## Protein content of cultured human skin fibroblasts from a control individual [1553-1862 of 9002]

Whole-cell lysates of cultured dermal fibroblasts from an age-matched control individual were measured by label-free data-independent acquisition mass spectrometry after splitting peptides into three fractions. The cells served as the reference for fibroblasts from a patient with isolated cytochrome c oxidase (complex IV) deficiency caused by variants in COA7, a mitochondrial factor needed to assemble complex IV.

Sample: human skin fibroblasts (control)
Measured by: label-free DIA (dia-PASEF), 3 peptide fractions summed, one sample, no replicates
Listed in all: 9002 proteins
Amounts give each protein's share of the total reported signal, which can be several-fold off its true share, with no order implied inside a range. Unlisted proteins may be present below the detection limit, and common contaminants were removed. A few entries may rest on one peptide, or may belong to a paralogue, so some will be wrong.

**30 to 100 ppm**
ABCB7 (Iron-sulfur clusters transporter ABCB7, mitochondrial)
ACAA2 (3-ketoacyl-CoA thiolase, mitochondrial)
ACOT13 (Acyl-coenzyme A thioesterase 13)
ACTR10 (Actin-related protein 10)
ADA (Adenosine deaminase)
ADIRF (Adipogenesis regulatory factor)
AHCYL2 (Adenosylhomocysteinase 3)
AKT1 (RAC-alpha serine/threonine-protein kinase)
ALDH4A1 (Delta-1-pyrroline-5-carboxylate dehydrogenase, mitochondrial)
ANKRD13A (Ankyrin repeat domain-containing protein 13A)
ANO10 (Anoctamin-10)
ANXA3 (Annexin A3)
ANXA7 (Annexin A7)
ARFGAP2 (ADP-ribosylation factor GTPase-activating protein 2)
ARFIP1 (Arfaptin-1)
ARPC1A (Actin-related protein 2/3 complex subunit 1A)
ARSA (Arylsulfatase A)
ASAH1 (Acid ceramidase)
ASL (Argininosuccinate lyase)
ATP5MF (ATP synthase F(0) complex subunit f, mitochondrial)
ATRAID (All-trans retinoic acid-induced differentiation factor)
ATXN3 (Ataxin-3)
BACC1 (BPTF-associated chromatin complex component 1)
BIN3 (Bridging integrator 3)
BSDC1 (BSD domain-containing protein 1)
CBS (Cystathionine beta-synthase)
CCAR2 (Cell cycle and apoptosis regulator protein 2)
CCS (Copper chaperone for superoxide dismutase)
CDC5L (Cell division cycle 5-like protein)
CDKN1A (Cyclin-dependent kinase inhibitor 1)
CELF1 (CUGBP Elav-like family member 1)
CETN2 (Centrin-2)
CGGBP1 (CGG triplet repeat-binding protein 1)
CHMP2A (Charged multivesicular body protein 2a)
CHURC1-FNTB (Protein farnesyltransferase subunit beta)
CLEC2B (C-type lectin domain family 2 member B)
CNDP2 (Cytosolic non-specific dipeptidase)
CNRIP1 (CB1 cannabinoid receptor-interacting protein 1)
COA3 (Cytochrome c oxidase assembly factor 3 homolog, mitochondrial)
COA6 (Cytochrome c oxidase assembly factor 6 homolog)
COL5A1 (Collagen alpha-1(V) chain)
COMMD6 (COMM domain-containing protein 6)
COX7B (Cytochrome c oxidase subunit 7B, mitochondrial)
CPD (Carboxypeptidase D)
CSF2RA (Granulocyte-macrophage colony-stimulating factor receptor subunit alpha)
CTBP1 (C-terminal-binding protein 1)
CTDSP1 (Carboxy-terminal domain RNA polymerase II polypeptide A small phosphatase 1)
CTNNB1 (Catenin beta-1)
CTPS1 (CTP synthase 1)
CTTNBP2NL (CTTNBP2 N-terminal-like protein)
CYB5A (Cytochrome b5)
CYB5R1 (NADH-cytochrome b5 reductase 1)
CYFIP1 (Cytoplasmic FMR1-interacting protein 1)
DCAF16 (DDB1- and CUL4-associated factor 16)
DCAKD (Dephospho-CoA kinase domain-containing protein)
DCUN1D1 (DCN1-like protein 1)
DDX20 (Probable ATP-dependent RNA helicase DDX20)
DDX46 (Probable ATP-dependent RNA helicase DDX46)
DENR (Density-regulated protein)
DHRS7 (Dehydrogenase/reductase SDR family member 7)
DMBT1 (Scavenger receptor cysteine-rich domain-containing protein DMBT1)
DNM2 (Dynamin-2)
DNPH1 (5-hydroxymethyl-dUMP N-hydrolase)
DPCD (Protein DPCD)
DUS4L-BCAP29 (tRNA-dihydrouridine(20a/20b) synthase)
DUT (Deoxyuridine 5'-triphosphate nucleotidohydrolase, mitochondrial)
EIF2D (Eukaryotic translation initiation factor 2D)
EIF3J (Eukaryotic translation initiation factor 3 subunit J)
EIF3K (Eukaryotic translation initiation factor 3 subunit K)
EIF5B (Eukaryotic translation initiation factor 5B)
ENY2 (Transcription and mRNA export factor ENY2)
EPB41L3 (Band 4.1-like protein 3)
EPN1 (Epsin-1)
EXOSC6 (Exosome complex component MTR3)
FAM120A (Family with sequence similarity 120 member A)
FAM50A (Protein FAM50A)
FARSB (Phenylalanine--tRNA ligase beta subunit)
FAT4 (Protocadherin Fat 4)
FBXO22 (F-box only protein 22)
FUBP1 (Far upstream element-binding protein 1)
GABPA (GA-binding protein alpha chain)
GALK1 (Galactokinase)
GALM (Galactose mutarotase)
GART (Trifunctional purine biosynthetic protein adenosine-3)
GATD3 (Glutamine amidotransferase-like class 1 domain-containing protein 3, mitochondrial)
GET4 (Golgi to ER traffic protein 4 homolog)
GIGYF2 (GRB10-interacting GYF protein 2)
GIPC1 (PDZ domain-containing protein GIPC1)
GLRX (Glutaredoxin-1)
GLRX3 (Glutaredoxin-3)
GMFB (Glia maturation factor beta)
GOLIM4 (Golgi integral membrane protein 4)
GON7 (EKC/KEOPS complex subunit GON7)
GPHN (Gephyrin)
GPX7 (Glutathione peroxidase 7)
GSTK1 (Glutathione S-transferase kappa 1)
GSTM2 (Glutathione S-transferase Mu 2)
GUSB (Beta-glucuronidase)
H2AC21 (Histone H2A type 2-B)
H2AC4/H2AC25 (Histone H2A type 1-B/E)
H2BC14 (Histone H2B type 1-M)
H2BC5 (Histone H2B type 1-D)
HAGH (Hydroxyacylglutathione hydrolase, mitochondrial)
HCFC1 (Host cell factor 1)
HNRNPDL (Heterogeneous nuclear ribonucleoprotein D-like)
HNRNPH3 (Heterogeneous nuclear ribonucleoprotein H3)
HYCC1 (Hyccin)
IDH3B (Isocitrate dehydrogenase [NAD] subunit beta, mitochondrial)
IFI16 (Gamma-interferon-inducible protein 16)
IGFBP4 (Insulin-like growth factor-binding protein 4)
INF2 (Inverted formin-2)
INPP1 (Inositol polyphosphate 1-phosphatase)
INPPL1 (Phosphatidylinositol 3,4,5-trisphosphate 5-phosphatase 2)
IPO4 (Importin-4)
IRF2BPL (Probable E3 ubiquitin-protein ligase IRF2BPL)
IRF9 (Interferon regulatory factor 9)
IRGQ (Immunity-related GTPase family Q protein)
ISG20L2 (Interferon-stimulated 20 kDa exonuclease-like 2)
IST1 (IST1 homolog)
ITGA4 (Integrin alpha-4)
ITSN1 (Intersectin-1)
JCAD (Junctional cadherin 5-associated protein)
KDSR (3-ketodihydrosphingosine reductase)
KIF1C (Kinesin-like protein KIF1C)
KRT19 (Keratin, type I cytoskeletal 19)
LAMTOR5 (Ragulator complex protein LAMTOR5)
LANCL1 (Glutathione S-transferase LANCL1)
LARP1 (La-related protein 1)
LCLAT1 (Lysocardiolipin acyltransferase 1)
LGMN (Legumain)
LIMS2 (LIM and senescent cell antigen-like-containing domain protein 2)
LSM8 (U6 snRNA-associated Sm-like protein LSm8)
LSS (Lanosterol synthase)
LTA4H (Leukotriene A-4 hydrolase)
LUZP1 (Leucine zipper protein 1)
LYNX1 (Ly-6/neurotoxin-like protein 1)
MAFF (Transcription factor MafF)
MAGOH (Protein mago nashi homolog)
MAP2K3 (Dual specificity mitogen-activated protein kinase kinase 3)
MAP4K3 (Mitogen-activated protein kinase kinase kinase kinase 3)
MAPK3 (Mitogen-activated protein kinase 3)
MED4 (Mediator of RNA polymerase II transcription subunit 4)
MOXD1 (DBH-like monooxygenase protein 1)
MRPL27 (Large ribosomal subunit protein bL27m)
MRPL39 (Large ribosomal subunit protein mL39)
MRPL58 (Large ribosomal subunit protein mL62)
MRPS23 (Small ribosomal subunit protein mS23)
MRPS25 (Small ribosomal subunit protein mS25)
MTCH1 (Mitochondrial carrier homolog 1)
MTCL1 (Microtubule cross-linking factor 1)
MXRA5 (Matrix-remodeling-associated protein 5)
MYO1B (Unconventional myosin-Ib)
MYO1D (Unconventional myosin-Id)
NAGK (N-acetyl-D-glucosamine kinase)
NAGLU (Alpha-N-acetylglucosaminidase)
NAXE (NAD(P)H-hydrate epimerase)
NDRG1 (Protein NDRG1)
NDUFA12 (NADH dehydrogenase [ubiquinone] 1 alpha subcomplex subunit 12)
NDUFB8 (NADH dehydrogenase [ubiquinone] 1 beta subcomplex subunit 8, mitochondrial)
NDUFS5 (NADH dehydrogenase [ubiquinone] iron-sulfur protein 5)
NDUFS6 (NADH dehydrogenase [ubiquinone] iron-sulfur protein 6, mitochondrial)
NDUFS7 (NADH dehydrogenase [ubiquinone] iron-sulfur protein 7, mitochondrial)
NFASC (Neurofascin)
NFIC (Nuclear factor 1 C-type)
NME1 (Nucleoside diphosphate kinase A)
NMT2 (Glycylpeptide N-tetradecanoyltransferase 2)
NNMT (Nicotinamide N-methyltransferase)
NOP58 (Nucleolar protein 58)
NPEPL1 (Probable aminopeptidase NPEPL1)
NSFL1C (NSFL1 cofactor p47)
NUBP1 (Cytosolic Fe-S cluster assembly factor NUBP1)
NUCB2 (Nucleobindin-2)
NUDT2 (Bis(5'-nucleosyl)-tetraphosphatase [asymmetrical])
NUP62 (Nuclear pore glycoprotein p62)
OAT (Ornithine aminotransferase, mitochondrial)
PAIP1 (Polyadenylate-binding protein-interacting protein 1)
PAK2 (Serine/threonine-protein kinase PAK 2)
PCNP (PEST proteolytic signal-containing nuclear protein)
PCOLCE (Procollagen C-endopeptidase enhancer 1)
PCYT2 (Ethanolamine-phosphate cytidylyltransferase)
PDCD11 (Protein RRP5 homolog)
PEX14 (Peroxisomal membrane protein PEX14)
PEX5 (Peroxisomal targeting signal 1 receptor)
PFKL (ATP-dependent 6-phosphofructokinase, liver type)
PFKM (ATP-dependent 6-phosphofructokinase, muscle type)
PFN2 (Profilin)
PGM1 (Phosphoglucomutase-1)
PGP (Glycerol-3-phosphate phosphatase)
PHF6 (PHD finger protein 6)
PHLDB1 (Pleckstrin homology-like domain family B member 1)
PHYKPL (5-phosphohydroxy-L-lysine phospho-lyase)
PIN1 (Peptidyl-prolyl cis-trans isomerase NIMA-interacting 1)
PLOD2 (Procollagen-lysine,2-oxoglutarate 5-dioxygenase 2)
PLPP3 (Phospholipid phosphatase 3)
POMT1 (Protein O-mannosyl-transferase 1)
POP7 (Ribonuclease P protein subunit p20)
PPIG (Peptidyl-prolyl cis-trans isomerase G)
PPL (Periplakin)
PPP1CA (Serine/threonine-protein phosphatase)
PPP2R2A (Serine/threonine-protein phosphatase 2A 55 kDa regulatory subunit B alpha isoform)
PPP2R5D (Serine/threonine-protein phosphatase 2A 56 kDa regulatory subunit delta isoform)
PRKAA1 (5'-AMP-activated protein kinase catalytic subunit alpha-1)
PRKCA (Protein kinase C alpha type)
PRKDC (DNA-dependent protein kinase catalytic subunit)
PRPF31 (U4/U6 small nuclear ribonucleoprotein Prp31)
PRPSAP2 (Phosphoribosyl pyrophosphate synthase-associated protein 2)
PRRC2C (Proline rich coiled-coil 2C)
PSMB2 (Proteasome subunit beta type-2)
PSMB5 (Proteasome subunit beta type-5)
PSMD8 (26S proteasome non-ATPase regulatory subunit 8)
PSMD9 (26S proteasome non-ATPase regulatory subunit 9)
PSME4 (Proteasome activator complex subunit 4)
PTGIS (Prostacyclin synthase)
PUM1 (Pumilio homolog 1)
PURA (Transcriptional activator protein Pur-alpha)
QARS1 (Glutamine--tRNA ligase)
RAB2A (Ras-related protein Rab-2A)
RAB34 (Ras-related protein Rab-34)
RAC2 (Rac family small GTPase 2)
RAP1A (Ras-related protein Rap-1A)
RAPH1 (Ras association (RalGDS/AF-6) and pleckstrin homology domains 1)
RBMS2 (RNA-binding motif, single-stranded-interacting protein 2)
RBMS3 (RNA-binding motif, single-stranded-interacting protein 3)
RETREG3 (Reticulophagy regulator 3)
RHOB (Rho-related GTP-binding protein RhoB)
RLIG1 (RNA ligase 1)
RMDN1 (Regulator of microtubule dynamics protein 1)
RND3 (Rho-related GTP-binding protein RhoE)
RNF214 (RING finger protein 214)
ROCK2 (Rho-associated protein kinase 2)
RPL36A (Large ribosomal subunit protein eL42)
RRAS (Ras-related protein R-Ras)
RSRC2 (Arginine/serine-rich coiled-coil protein 2)
RUFY1 (RUN and FYVE domain-containing protein 1)
S100A16 (Protein S100-A16)
SAE1 (SUMO-activating enzyme subunit 1)
SAFB (Scaffold attachment factor B1)
SAP18 (Histone deacetylase complex subunit SAP18)
SCFD2 (Sec1 family domain-containing protein 2)
SEC24C (Protein transport protein Sec24C)
SEC61A1 (Protein transport protein Sec61 subunit alpha isoform 1)
SF1 (Splicing factor 1)
SF3B1 (Splicing factor 3B subunit 1)
SFXN1 (Sideroflexin-1)
SFXN3 (Sideroflexin-3)
SGCB (Beta-sarcoglycan)
SLC39A10 (Zinc transporter ZIP10)
SLC39A6 (Zinc transporter ZIP6)
SMAP2 (Stromal membrane-associated protein 2)
SMARCC2 (SWI/SNF complex subunit SMARCC2)
SMARCD2 (SWI/SNF-related matrix-associated actin-dependent regulator of chromatin subfamily D member 2)
SMTN (Smoothelin)
SNRPE (Small nuclear ribonucleoprotein E)
SPART (Spartin)
SPATA18 (Mitochondria-eating protein)
SPATS2L (Spermatogenesis associated serine rich 2 like)
SPPL2A (Signal peptide peptidase-like 2A)
SPRYD3 (SPRY domain-containing protein 3)
SQOR (Sulfide:quinone oxidoreductase, mitochondrial)
SRPRA (Signal recognition particle receptor subunit alpha)
SRXN1 (Sulfiredoxin-1)
ST13 (Hsc70-interacting protein)
STAT6 (Signal transducer and activator of transcription 6)
STRAP (Serine-threonine kinase receptor-associated protein)
SUCLA2 (Succinate--CoA ligase [ADP-forming] subunit beta, mitochondrial)
SUCLG1 (Succinate--CoA ligase [ADP/GDP-forming] subunit alpha, mitochondrial)
SUMF1 (Formylglycine-generating enzyme)
SUN1 (SUN domain-containing protein 1)
SUPT4H1 (Transcription elongation factor SPT4)
SYNC (Syncoilin)
SYNPO2 (Synaptopodin-2)
TARS1 (Threonine--tRNA ligase 1, cytoplasmic)
TBC1D23 (TBC1 domain family member 23)
TCEA1 (Transcription elongation factor A protein 1)
TCERG1 (Transcription elongation regulator 1)
TFAM (Transcription factor A, mitochondrial)
THOC3 (THO complex subunit 3)
TIA1 (Cytotoxic granule associated RNA binding protein TIA1)
TIMM10 (Mitochondrial import inner membrane translocase subunit Tim10)
TIMM8A (Mitochondrial import inner membrane translocase subunit Tim8 A)
TMED9 (Transmembrane emp24 domain-containing protein 9)
TMEM119 (Transmembrane protein 119)
TMOD2 (Tropomodulin-2)
TMPO (Lamina-associated polypeptide 2, isoforms beta/gamma)
TOM1 (Target of Myb1 membrane trafficking protein)
TPX2 (Targeting protein for Xklp2)
TSG101 (Tumor susceptibility gene 101 protein)
TUBB1 (Tubulin beta-1 chain)
TWF2 (Twinfilin-2)
TWSG1 (Twisted gastrulation protein homolog 1)
UACA (Uveal autoantigen with coiled-coil domains and ankyrin repeats)
UBA6 (Ubiquitin-like modifier-activating enzyme 6)
UBE2Z (Ubiquitin-conjugating enzyme E2 Z)
UBR4 (E3 ubiquitin-protein ligase UBR4)
UFL1 (E3 UFM1-protein ligase 1)
UGP2 (UTP--glucose-1-phosphate uridylyltransferase)
UNC45A (Protein unc-45 homolog A)
USP10 (Ubiquitin carboxyl-terminal hydrolase 10)
USP5 (Ubiquitin carboxyl-terminal hydrolase 5)
VAMP7 (Vesicle-associated membrane protein 7)
VAPA (Vesicle-associated membrane protein-associated protein A)
VPS26A (Vacuolar protein sorting-associated protein 26A)
VPS4B (Vacuolar protein sorting-associated protein 4B)
VPS52 (Vacuolar protein sorting-associated protein 52 homolog)
VRK2 (Serine/threonine-protein kinase VRK2)
WDR77 (Methylosome protein WDR77)
WWTR1 (WW domain-containing transcription regulator protein 1)
ZBTB17 (Zinc finger and BTB domain-containing protein 17)
ZNF346 (Zinc finger protein 346)
ZNF706 (Zinc finger protein 706)